GLYMA_13G145000, Phenylalanine ammonia-lyase in Glycine max [I1LZ94]

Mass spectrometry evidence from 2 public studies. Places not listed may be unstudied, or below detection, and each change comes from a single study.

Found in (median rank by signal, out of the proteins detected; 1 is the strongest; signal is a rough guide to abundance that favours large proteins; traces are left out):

- leaf: #1400 of 7200 (1 study)
- root: #3100 of 5500 (1 study)

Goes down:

- flooding (2 days) vs non-flooded, in wild type [roots including hypocotyl of 4-day-old soybean seedlings, cultivar Enrei]: 12× (n=3)